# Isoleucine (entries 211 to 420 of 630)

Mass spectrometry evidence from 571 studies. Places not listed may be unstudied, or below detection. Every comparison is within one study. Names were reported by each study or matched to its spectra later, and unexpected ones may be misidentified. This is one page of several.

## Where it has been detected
* mesothelioma cell lines (Homo sapiens) — 1 study
* multiple myeloma cells (Homo sapiens) — 1 study
* neuroblastoma cell lines (Homo sapiens) — 1 study
* osteosarcoma cell lines (Homo sapiens) — 1 study
* ovarian cancer cell lines (Homo sapiens) — 1 study
* pancreatic cancer cell lines (Homo sapiens) — 1 study
* skin fibroblasts (Homo sapiens) — 1 study
* foreskin (Homo sapiens) — 1 study
* blood serum (Homo sapiens with Plasmodium falciparum) — 1 study
* platelets (Homo sapiens) — 1 study
* jejunum lumen (Homo sapiens) — 1 study
* 8988T cells (Homo sapiens) — 1 study
* melanoma xenograft tumor (Homo sapiens with Mus musculus) — 1 study
* induced pluripotent stem cells (Homo sapiens) — 1 study
* lung progenitor cells (Homo sapiens) — 1 study
* HK-2 cells (Homo sapiens) — 1 study
* 786-O cells (Homo sapiens) — 1 study
* 786-M1A cells (Homo sapiens) — 1 study
* 786-M2A cells (Homo sapiens) — 1 study
* HOG cells (Homo sapiens) — 1 study
* brain organoids (Homo sapiens) — 1 study
* monocyte-derived macrophages (Homo sapiens) — 1 study
* monocyte-derived macrophages (Homo sapiens with Leishmania donovani) — 1 study
* midbrain organoids (Homo sapiens) — 1 study
* thyroid (Homo sapiens) — 1 study
* hPSC-derived Schwann cells (Homo sapiens) — 1 study
* fallopian tube epithelial cells (Homo sapiens) — 1 study
* ovarian cancer cells (Homo sapiens) — 1 study
* BIN-67 cells (Homo sapiens) — 1 study
* A549 cells (Homo sapiens with Rickettsia parkeri) — 1 study
* amniotic fluid (Homo sapiens) — 1 study
* inferior temporal gyrus (Homo sapiens) — 1 study
* ICC21 cells (Homo sapiens) — 1 study
* colorectal cancer cells (Homo sapiens) — 1 study
* rectal tumor (Homo sapiens) — 1 study
* KURAMOCHI cells (Homo sapiens) — 1 study
* cortical organoids (Homo sapiens) — 1 study
* primary tumor (Homo sapiens) — 1 study
* metastatic tumor (Homo sapiens) — 1 study
* tear fluid (Homo sapiens) — 1 study
* JHOC-5 cells (Homo sapiens) — 1 study
* skin-derived cells (Homo sapiens) — 1 study
* CAL-120 cells (Homo sapiens) — 1 study
* HCC1806 cells (Homo sapiens) — 1 study
* Hs 578T cells (Homo sapiens) — 1 study
* SUM159PT cells (Homo sapiens) — 1 study
* pulmonary artery smooth muscle cells (Homo sapiens) — 1 study
* lymphoblastoid cells (Homo sapiens) — 1 study
* lung tumor (Homo sapiens) — 1 study
* T cells (Homo sapiens) — 1 study
* red blood cells (Homo sapiens with Plasmodium falciparum) — 1 study
* red blood cells (Homo sapiens with Babesia divergens) — 1 study
* IMR-90 cells (Homo sapiens) — 1 study
* H1299 cells (Homo sapiens) — 1 study
* clear cell renal cell carcinoma (Homo sapiens) — 1 study
* kidney (Homo sapiens) — 1 study
* right atrium (Homo sapiens) — 1 study
* cerebral cortex (Homo sapiens) — 1 study
* lymphoblastoid cell lines (Homo sapiens) — 1 study
* neural progenitor cells (Homo sapiens) — 1 study
* iPSC-derived neural progenitor cells (Homo sapiens) — 1 study
* iPSC-derived forebrain neurons (Homo sapiens) — 1 study
* NALM-6 cells (Homo sapiens) — 1 study
* REH cells (Homo sapiens) — 1 study
* SEM cells from CNS (Homo sapiens) — 1 study
* glioma stem cells (Homo sapiens) — 1 study
* shoot (Hordeum vulgare) — 1 study
* edible part (Lactuca sativa) — 1 study
* seed (Lens culinaris) — 1 study
* liver (Macaca fascicularis) — 1 study
* blood serum (Macaca fascicularis) — 1 study
* hepatic portal vein serum (Macaca fascicularis) — 1 study
* pupa (Megachile rotundata) — 1 study
* brain (Mesocricetus auratus) — 1 study
* juvenile (Metacarcinus magister) — 1 study
* blood plasma (Mirounga angustirostris) — 1 study
* cultured cells (Mortierella alpina) — 1 study
* gut (Mus musculus) — 1 study
* pre-B cells (Mus musculus) — 1 study
* intestine (Mus musculus) — 1 study
* hindbrain (Mus musculus) — 1 study
* YA95 lymphoma cells (Mus musculus) — 1 study
* AGY571 cells (Mus musculus) — 1 study
* induced pluripotent stem cells (Mus musculus) — 1 study
* embryonic stem cells (Mus musculus) — 1 study
* feces (Mus musculus with Bacteroides acidifaciens) — 1 study
* feces (Mus musculus with Clostridia) — 1 study
* feces (Mus musculus with Escherichia coli) — 1 study
* NIH-3T3 cells (Mus musculus) — 1 study
* glioblastoma neurospheres (Mus musculus) — 1 study
* placenta (Mus musculus) — 1 study
* RAW264.7 cells (Mus musculus) — 1 study
* hypothalamus (Mus musculus) — 1 study
* nucleus accumbens (Mus musculus) — 1 study
* cecal contents (Mus musculus with Clostridioides difficile) — 1 study
* blood serum (Mus musculus with Pseudomonas aeruginosa) — 1 study
* tumor interstitial fluid (Mus musculus) — 1 study
* C2C12 myoblasts (Mus musculus) — 1 study
* cecal contents (Mus musculus with Clostridium sporogenes) — 1 study
* feces (Mus musculus with Clostridium sporogenes) — 1 study
* intestinal organoids (Mus musculus) — 1 study
* urine (Mus musculus with Clostridium sporogenes) — 1 study
* cecal contents (Mus musculus with Bacteroides thetaiotaomicron with Clostridium sporogenes with Escherichia coli) — 1 study
* cecal contents (Mus musculus with Bacteroides thetaiotaomicron with Clostridium sporogenes with Escherichia coli with Clostridioides difficile) — 1 study
* blood plasma (Mus musculus with Plasmodium chabaudi) — 1 study
* podocytes (Mus musculus) — 1 study
* 4T1 cells (Mus musculus) — 1 study
* cecum (Mus musculus with Escherichia coli) — 1 study
* tumor-infiltrating neutrophils (Mus musculus) — 1 study
* cecum (Mus musculus with microbial community) — 1 study
* intestinal epithelial cells (Mus musculus) — 1 study
* Fh1fl/fl cells (Mus musculus) — 1 study
* Fh1-/- cells (Mus musculus) — 1 study
* kidney epithelial cells (Mus musculus) — 1 study
* subcutaneous adipose tissue (Mus musculus) — 1 study
* mesenchymal stem cells (Mus musculus) — 1 study
* alveolar macrophages (Mus musculus) — 1 study
* spleen B cells (Mus musculus) — 1 study
* hypothalamus neurons (Mus musculus) — 1 study
* microglia (Mus musculus) — 1 study
* cecal contents (Mus musculus with Eggerthella lenta) — 1 study
* large intestine contents (Mus musculus) — 1 study
* large intestine contents (Mus musculus with Eggerthella lenta) — 1 study
* small intestine contents (Mus musculus with Eggerthella lenta) — 1 study
* dorsal vagal complex (Mus musculus) — 1 study
* choroid plexus (Mus musculus) — 1 study
* dorsal root ganglion (Mus musculus) — 1 study
* cultured kidney cells (Mus musculus) — 1 study
* HY19636 cells (Mus musculus) — 1 study
* MEL cells (Mus musculus) — 1 study
* erythroid progenitor cells (Mus musculus) — 1 study
* brainstem (Mus musculus) — 1 study
* embryonic liver (Mus musculus) — 1 study
* embryonic cerebrospinal fluid (Mus musculus) — 1 study
* colon mucosa (Mus musculus) — 1 study
* extraocular muscle (Mus musculus) — 1 study
* stomach contents (Mus musculus) — 1 study
* proximal small intestine contents (Mus musculus) — 1 study
* mid small intestine contents (Mus musculus) — 1 study
* distal small intestine contents (Mus musculus) — 1 study
* white adipose tissue (Mus musculus) — 1 study
* amygdala (Mus musculus) — 1 study
* feces (Mus musculus with Limosilactobacillus reuteri) — 1 study
* bronchoalveolar lavage fluid (Mus musculus) — 1 study
* Pfa1 cells (Mus musculus) — 1 study
* cerebral cortex (Mus musculus) — 1 study
* extensor digitorum longus muscle (Mus musculus) — 1 study
* lung tumor-derived cell lines (Mus musculus) — 1 study
* MPNST cell lines (Mus musculus) — 1 study
* 3T3-L1 cells (Mus musculus) — 1 study
* HY15549 cells (Mus musculus) — 1 study
* CD4+ T cells (Mus musculus) — 1 study
* astrocytes (Mus musculus) — 1 study
* portal vein plasma (Mus musculus) — 1 study
* small cell lung cancer cells (Mus musculus) — 1 study
* splenic Tfh cells (Mus musculus) — 1 study
* edible part (Ocimum basilicum) — 1 study
* leaf (Ocimum basilicum) — 1 study
* blood serum (Oncorhynchus mykiss) — 1 study
* skeletal muscle (Oryctolagus cuniculus) — 1 study
* caryopsis (Oryza sativa) — 1 study
* grain (Oryza sativa) — 1 study
* whole plant (Oryza sativa) — 1 study
* flag leaf (Oryza sativa) — 1 study
* rumen fluid (Ovis aries) — 1 study
* leaf (Panicum maximum) — 1 study
* fruit (Phoenix dactylifera) — 1 study
* infected red blood cells (Plasmodium falciparum) — 1 study
* leaf (Populus tremula x Populus tremuloides) — 1 study
* cultured cells (Porphyromonas gingivalis) — 1 study
* cultured cells (Prochlorococcus marinus) — 1 study
* cultured cells (Prochlorococcus marinus with Prochlorococcus phage P-SSP7) — 1 study
* acorn (Quercus ilex) — 1 study
* leaf (Quercus ilex) — 1 study
* root (Quercus ilex) — 1 study
* duodenum (Rattus norvegicus) — 1 study
* ileum (Rattus norvegicus) — 1 study
* placenta (Rattus norvegicus) — 1 study
* brain (Rattus norvegicus) — 1 study
* kidney cortex (Rattus norvegicus) — 1 study
* kidney outer medulla (Rattus norvegicus) — 1 study
* urine (Rattus norvegicus) — 1 study
* amniotic fluid (Rattus norvegicus) — 1 study
* renal medulla (Rattus norvegicus) — 1 study
* cecum (Rattus norvegicus) — 1 study
* H9c2 cells (Rattus norvegicus) — 1 study
* esophageal epithelium (Rattus norvegicus) — 1 study
* gastrocnemius muscle (Rattus norvegicus) — 1 study
* kidney (Rattus norvegicus) — 1 study
* lung (Rattus norvegicus) — 1 study
* brown adipose tissue (Rattus norvegicus) — 1 study
* white adipose tissue (Rattus norvegicus) — 1 study
* cortex (Rattus norvegicus) — 1 study
* skeletal muscle (vastus lateralis) (Rattus norvegicus) — 1 study
* adrenal gland (Rattus norvegicus) — 1 study
* colon (Rattus norvegicus) — 1 study
* spleen (Rattus norvegicus) — 1 study
* ovary (Rattus norvegicus) — 1 study
* small intestine (Rattus norvegicus) — 1 study
* vena cava (Rattus norvegicus) — 1 study
* cerebrospinal fluid (Rattus norvegicus) — 1 study
* mesenchymal stem cells (Rattus norvegicus) — 1 study
* cultured cells (Salmonella enterica) — 1 study
* cultured cells (Salmonella enterica subsp. enterica serovar Typhimurium) — 1 study
* ovary (Solanum lycopersicum) — 1 study
* seed (Solanum lycopersicum with Solanum pimpinellifolium) — 1 study
* edible part (Solanum lycopersicum) — 1 study
* fruit (Solanum lycopersicum) — 1 study
* edible part (Solanum tuberosum) — 1 study
* edible part (Spinacia oleracea) — 1 study